**Homo sapiens SKA3 Spindle and kinetochore-associated protein 3 (entries 1 to 186 of 372)**

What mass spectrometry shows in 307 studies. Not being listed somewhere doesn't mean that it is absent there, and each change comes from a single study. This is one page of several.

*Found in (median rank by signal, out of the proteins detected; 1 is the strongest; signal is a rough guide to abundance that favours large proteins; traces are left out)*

* 143B cells [no. 140 of 4500 (1 study)]
* HEK293 Flp-In cells [no. 410 of 8400 (1 study)]
* SK-N-BE(2) cells [no. 690 of 6000 (1 study)]
* iPSC-derived neurons [no. 1700 of 6300 (2 studies, 1600 to 1900)]
* MelJuSo cells [no. 1900 of 6700 (1 study)]
* RC-K8 cells [no. 2200 of 7800 (1 study)]
* Flp-In 293 cells [no. 2200 of 7700 (1 study)]
* 2-cell embryo [no. 2100 of 6100 (1 study)]
* naive pluripotent stem cells [no. 1900 of 4300 (1 study)]
* pluripotent stem cells [no. 2200 of 5600 (1 study)]
* colon cancer cells [no. 2300 of 6100 (1 study)]
* induced pluripotent stem cells [no. 2600 of 7700 (14 studies, middle half 2000 to 3000)]
* embryonic stem cells [no. 2600 of 7200 (5 studies, 2500 to 3800)]
* LM2 cells [no. 2700 of 7400 (1 study)]
* SNU-423 cells [no. 2600 of 6600 (1 study)]
* embryoid bodies [no. 2700 of 7200 (1 study)]
* T-REx-293 cells [no. 3000 of 8900 (1 study)]
* lymphoma cell lines [no. 3100 of 9100 (1 study)]
* H9 embryonic stem cells [no. 2200 of 4600 (1 study)]
* U2OS cells [no. 2800 of 6700 (11 studies, middle half 2600 to 3200)]
* iPS cells [no. 2200 of 4300 (3 studies, 2100 to 2800)]
* stem cell-derived cerebral organoids [no. 2500 of 5600 (1 study)]
* U937 cells [no. 2500 of 5400 (4 studies, 1700 to 3400)]
* HAP1 cells [no. 3000 of 7100 (10 studies, middle half 2000 to 3500)]
* iPSC-derived midbrain progenitor cells [no. 2900 of 6700 (1 study)]
* HEL cells [no. 2600 of 5500 (1 study)]
* HUVEC-CS cells [no. 2700 of 5900 (1 study)]
* MAST109 cells [no. 3300 of 8700 (1 study)]
* K562 cells [no. 3000 of 6900 (17 studies, middle half 2500 to 4100)]
* Caco-2 cells [no. 3100 of 7100 (2 studies, 1800 to 4400)]
* T-ALL cells [no. 3200 of 7500 (1 study)]
* BeWo b30 cells [no. 2400 of 4000 (1 study)]
* OCI-AML3 cells [no. 2500 of 4300 (1 study)]
* SKOV3-IP1 cells [no. 3000 of 6300 (1 study)]
* iPSC-derived cardiomyocytes [no. 3500 of 8600 (2 studies, 1500 to 5500)]
* Ramos cells [no. 2800 of 5500 (2 studies, 2600 to 3100)]
* Mast97 cells [no. 3600 of 8700 (1 study)]
* BEAS-2B cells [no. 2800 of 5200 (2 studies, 1700 to 3900)]
* renal proximal tubular epithelial cells (Homo sapiens with BK polyomavirus) [no. 3300 of 7500 (1 study)]
* NALM-6 cells [no. 3500 of 8100 (1 study)]
* JJN-3 cells [no. 3600 of 8400 (1 study)]
* Jurkat cells [no. 3200 of 6500 (11 studies, middle half 2300 to 3500)]
* HEL92.1.7 cells [no. 3000 of 5800 (1 study)]
* MOLT-4 cells [no. 3100 of 6100 (1 study)]
* hESC-derived organoids [no. 3400 of 7200 (1 study)]
* OCI-Ly1 cells [no. 3600 of 7900 (1 study)]
* Hep3B2.1-7 cells [no. 3300 of 6600 (1 study)]
* A375 cells [no. 3600 of 7900 (2 studies, 2100 to 5100)]
* urothelial cells (Homo sapiens with BK polyomavirus) [no. 3500 of 7500 (1 study)]
* HMy2.C1R cells [no. 3600 of 7700 (1 study)]
* trophectoderm-like cells [no. 3800 of 8600 (1 study)]
* ChiPS4 cells [no. 2600 of 3900 (1 study)]
* HaCaT cells [no. 3800 of 8400 (3 studies, 3400 to 6200)]
* MEG-01 cells [no. 3600 of 7400 (1 study)]
* RPMI-8226 cells [no. 3300 of 6200 (2 studies, 2900 to 3700)]
* HaCaT cells (Homo sapiens with Human alphaherpesvirus 1) [no. 3200 of 5800 (1 study)]
* EGI-1 cells [no. 3300 of 5800 (1 study)]
* SUM159PT cells [no. 3500 of 6800 (2 studies, 3400 to 3700)]
* RS4;11 cells [no. 3300 of 5800 (1 study)]
* urothelial cells [no. 3700 of 7500 (1 study)]
* AC16 cells [no. 3500 of 6500 (2 studies, 2900 to 4100)]
* LX-2 cells [no. 3700 of 7300 (2 studies, 3000 to 4400)]
* U1 cells (Homo sapiens with Human immunodeficiency virus 1) [no. 3500 of 6400 (1 study)]
* 22Rv1 cells [no. 3400 of 6100 (2 studies, 2700 to 4100)]
* KBM-7 cells [no. 3800 of 7500 (1 study)]
* GAMG cells [no. 3800 of 7400 (1 study)]
* renal proximal tubular epithelial cells [no. 3800 of 7500 (1 study)]
* HFFF-TERT fibroblasts (Homo sapiens with Vaccinia virus) [no. 3700 of 6900 (2 studies, 3400 to 3900)]
* SNU-C5 cells [no. 4000 of 8000 (1 study)]
* SNU-C5 cells (Homo sapiens with Escherichia coli) [no. 4200 of 9100 (1 study)]
* NCI-H660 cells [no. 4300 of 9500 (1 study)]
* MIA PaCa-2 cells [no. 3600 of 6500 (4 studies, 3300 to 5400)]
* Burkitt lymphoma tumor [no. 3100 of 4900 (1 study)]
* HL-60 cells [no. 3300 of 5600 (2 studies, 3000 to 3700)]
* SW480 cells [no. 4100 of 8200 (4 studies, 3300 to 5500)]
* cultured breast cell line [no. 3800 of 6900 (1 study)]
* HCT116 cells [no. 4000 of 7600 (10 studies, middle half 3300 to 4500)]
* Flp-In T-REx 293 cells [no. 4100 of 8300 (1 study)]
* RKO cells [no. 3800 of 7000 (3 studies, 2100 to 4100)]
* HEK293T cells [no. 3900 of 7100 (17 studies, middle half 2900 to 4300)]
* HFFF-TERT fibroblasts [no. 3800 of 6900 (2 studies, 3700 to 4000)]
* MEL202 R625G-DEG cells [no. 4100 of 7900 (1 study)]
* KCNR cells [no. 4300 of 8700 (1 study)]
* glioma stem cells [no. 4300 of 8500 (2 studies, 4000 to 4600)]
* K029A cells [no. 3800 of 6600 (1 study)]
* LNCaP cells [no. 4400 of 8800 (1 study)]
* neural progenitor cells [no. 4100 of 7500 (2 studies, 3300 to 4900)]
* HEK293 cells [no. 4000 of 7100 (22 studies, middle half 3100 to 4800)]
* BJ-5ta cells [no. 3800 of 6400 (1 study)]
* 1321N1 cells [no. 5000 of 11000 (1 study)]
* NCI-H929 cells [no. 4400 of 8500 (1 study)]
* HT-1080 cells [no. 4600 of 8500 (2 studies, 4200 to 4900)]
* giant cell tumor of bone cells [no. 4200 of 7000 (1 study)]
* Caco-2 cells (Homo sapiens with Severe acute respiratory syndrome coronavirus 2) [no. 4300 of 7400 (1 study)]
* MDA-MB-231 cells [no. 4400 of 7700 (7 studies, 2400 to 6300)]
* UT-7 cells [no. 3900 of 5900 (1 study)]
* ovarian clear cell carcinoma cells [no. 4000 of 6100 (1 study)]
* BLM cells [no. 4500 of 7700 (1 study)]
* T24 cells [no. 4500 of 7700 (2 studies, 2200 to 6800)]
* PC-3 cells [no. 4400 of 7500 (3 studies, 3400 to 5700)]
* MDA-MB-468 cells [no. 5300 of 11000 (1 study)]
* KG-1 cells [no. 4000 of 6000 (1 study)]
* 1BR3-hTERT cells [no. 4500 of 7400 (1 study)]
* A549 cells (Homo sapiens with Human adenovirus C serotype 5) [no. 3900 of 5600 (1 study)]
* DLD-1 cells [no. 5000 of 9300 (2 studies, 4600 to 5400)]
* Huh7 cells [no. 5200 of 9800 (3 studies, 4900 to 6000)]
* Calu-3 cells [no. 4500 of 7400 (1 study)]
* MM.1S cells [no. 4400 of 6900 (4 studies, 2700 to 4900)]
* foreskin fibroblasts [no. 5000 of 9000 (1 study)]
* HMC3 cells [no. 4800 of 8200 (1 study)]
* AML cells [no. 4200 of 6200 (2 studies, 3900 to 4400)]
* A2780 cells [no. 4600 of 7600 (2 studies, 4500 to 4700)]
* SaOS-2 cells [no. 4400 of 7000 (1 study)]
* Calu-3 cells (Homo sapiens with Severe acute respiratory syndrome coronavirus 2) [no. 4600 of 7400 (1 study)]
* MCF7 cells [no. 4700 of 7600 (4 studies, 4000 to 5800)]
* TIG-3 cells [no. 4400 of 6700 (1 study)]
* cancer cell lines [no. 4500 of 6900 (2 studies, 4400 to 4600)]
* SW620 cells [no. 4600 of 7200 (1 study)]
* SH-SY5Y cells [no. 5200 of 9000 (6 studies, 4200 to 5800)]
* GP2d cells [no. 4500 of 6700 (1 study)]
* A549 cells (Homo sapiens with Simian adenovirus Y25 with Severe acute respiratory syndrome coronavirus 2) [no. 4400 of 6400 (1 study)]
* Ewing sarcoma cells [no. 4700 of 7300 (1 study)]
* osteosarcoma cells [no. 4700 of 7100 (1 study)]
* 293T cells (Homo sapiens with Severe acute respiratory syndrome coronavirus 2) [no. 4800 of 7600 (1 study)]
* fibroblasts (Homo sapiens with Murine respirovirus) [no. 4800 of 7300 (1 study)]
* 293T cells [no. 4900 of 7600 (1 study)]
* fibroblasts [no. 4900 of 7500 (2 studies, 4800 to 4900)]
* A549 cells [no. 5100 of 7900 (9 studies, middle half 4300 to 5200)]
* BT-20 cells [no. 5100 of 8100 (1 study)]
* A431 cells [no. 5100 of 7900 (1 study)]
* PANC-1 cells [no. 5300 of 8200 (2 studies, 5200 to 5400)]
* LS1034 cells [no. 5200 of 7900 (1 study)]
* KYSE-270 cells [no. 5300 of 8300 (1 study)]
* WM239A cells [no. 5000 of 7100 (1 study)]
* COR-L24 cells [no. 5500 of 8500 (1 study)]
* SEM cells [no. 5400 of 8100 (1 study)]
* HT-29 cells [no. 5500 of 8300 (4 studies, 3300 to 6600)]
* prostate cancer cells [no. 6000 of 9600 (1 study)]
* NCI-H1975 cells [no. 5500 of 7900 (1 study)]
* SK-MEL-147 cells [no. 5600 of 8000 (1 study)]
* D283 Med cells [no. 6200 of 9600 (1 study)]
* LS180 cells [no. 7400 of 11000 (1 study)]

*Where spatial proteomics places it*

* nucleus [U2OS cells, NCI-H1568 cells, Flp-In 293 cells, CFBE41o- cells]

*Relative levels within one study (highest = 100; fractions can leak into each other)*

* haematopoietic and lymphoid cancer cell lines 100, bone cancer cell lines 69, endometrium cancer cell lines 49, urinary tract cancer cells 45, down to pleura cancer cell lines 19
* BT-549 cells 100, HCC1954 cells 87, HCC1187 cells 79, LCC2 cells 62, down to SK-BR-3 cells 37
* SUM149PT cells 100, BT-20 cells 85, HCC1143 cells 71, HCC38 cells 66, down to HCC1419 cells 32
* BT-549 cells 100, MDA-MB-231 cells 77, MDA-MB-468 cells 73, HCC1599 cells 66, down to SUM185PE cells 25
* induced pluripotent stem cells 100, embryoid bodies 69, foreskin fibroblasts 18
* induced pluripotent stem cells 100, RKO cells 57, HT-29 cells 34
* embryonic stem cells 100, embryoid bodies 69, foreskin fibroblasts 43
* embryonic stem cells 100, embryoid bodies 53, foreskin fibroblasts 38
* HEL92.1.7 cells 100, RS4;11 cells 84, UT-7 cells 54, KG-1 cells 49, down to MV4-11 cells 13
* PH5CH hepatocytes 100, HLE cells 93, HuH-6 cells 66, SNU-387 cells 60, down to SNU-182 cells 2
* K562 cells 100, U2OS cells 97, Jurkat cells 72, RKO cells 39, down to GAMG cells 9
* PH5CH-LTm cells 100, PH5CM-LTb1 cells 96, PH5CH cells 62, HLE cells 58, down to SNU-182 cells 1

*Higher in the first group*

* human A375 melanoma cells | gemcitabine (20 nM, 24 h) vs untreated | 1.6x (n=3)
* human A375 melanoma cells | riboflavin-deficient vs 1 µM riboflavin medium, 96 h | 1.6x (n=5)
* primary B cells isolated from human peripheral blood and cultured | EBV infection (4 days) vs uninfected | 13x (n=3)
* primary B cells isolated from human peripheral blood and cultured | EBV infection (7 days) vs uninfected | 11x (n=3)
* primary B cells isolated from human peripheral blood and cultured | EBV infection (14 days) vs uninfected | 9.8x (n=3)
* primary B cells isolated from human peripheral blood and cultured | EBV infection (28 days) vs uninfected | 12x (n=3)
* human HCT116 colorectal cancer cells | BRG1 knockout after 8 months vs early time point | 1.5x (n=2)
* human hTERT-RPE-1 cells synchronised with palbociclib | 6 h (S phase) vs 0 h after release from palbociclib arrest | 1.6x (n=2)
* human hTERT-RPE-1 cells synchronised with palbociclib | 10 h (G2) vs 0 h after release from palbociclib arrest | 2.4x (n=2)
* human hTERT-RPE-1 cells synchronised with palbociclib | 15 h (M/early G1) vs 0 h after release from palbociclib arrest | 2.9x (n=2)
* human induced pluripotent stem cells 201B7 vs human dermal fibroblasts HDF1388 in culture | iPSC 201B7 vs parental dermal fibroblasts | quantified only in iPSC (n=3)
* small extracellular vesicles from the supernatant of human iPSC-derived astrocytes | JC polyomavirus infection (day 28) vs mock infection | quantified only in JCPyV D28 (n=4)
* human KOLF2.1J iPSCs differentiated into neurons in culture | day 7 of neuronal differentiation vs undifferentiated iPSCs | 2.6x (n=5)
* human KOLF2.1J iPSCs differentiated into neurons in culture | day 10 of neuronal differentiation vs undifferentiated iPSCs | 2.4x (n=5)
* human KOLF2.1J iPSCs differentiated into neurons in culture | day 14 of neuronal differentiation vs undifferentiated iPSCs | 2.5x (n=5)
* human KOLF2.1J iPSCs differentiated into neurons in culture | day 21 of neuronal differentiation vs undifferentiated iPSCs | 2.3x (n=5)
* human K029A melanoma cells | chronic BRAF-inhibitor resistant vs parental, both DMSO-treated | 1.4x (n=3)
* human K029A melanoma cells | pitavastatin plus GGPP vs pitavastatin alone, in BRAF-inhibitor resistant cells | 1.9x (n=3)
* early-stage non-small cell lung cancer tumours | squamous cell carcinoma vs adenocarcinoma | 2x (n=32)
* early-stage non-small cell lung cancer tumours | large cell carcinoma vs adenocarcinoma | 1.7x (n=22)
* early-stage non-small cell lung cancer tumours | large cell neuroendocrine carcinoma vs adenocarcinoma | 2.6x (n=10)
* human pancreatic ductal adenocarcinoma cells | sotorasib plus JWJ-01-306 vs sotorasib alone (5 days) | 1.5x (n=3)
* human SUM159 breast cancer cells | MZ1-resistant vs parental | 2.4x (n=4)
* human U251 glioblastoma cells under continuous temozolomide treatment | temozolomide for 21 days vs untreated | 1.8x (n=5)
* human U-2 OS osteosarcoma cells | CPSF6 knockdown vs non-silencing control, both at 32 °C | 2.4x (n=4)
* human U-2 OS osteosarcoma cells | 32 °C vs 37 °C in CPSF6 knockdown cells | 2x (n=4)

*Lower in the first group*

* human 1BR3-hTERT immortalized fibroblasts | 6 Gy irradiation (48 h) vs untreated, in PBRM1 knockout cells | 3.8x (n=2)
* human A375 melanoma cells | gemcitabine plus JNK-IN-8 vs gemcitabine alone | 1.8x (n=3)
* human A375 melanoma cells | vemurafenib (24 h) vs untreated | 2x (n=3)
* human A431 epidermoid carcinoma cells | gefitinib (48 h) vs untreated, both with control siRNA | 1.7x (n=3)
* human A431 epidermoid carcinoma cells | gefitinib (48 h) vs untreated, both with BCL6 siRNA | 1.5x (n=3)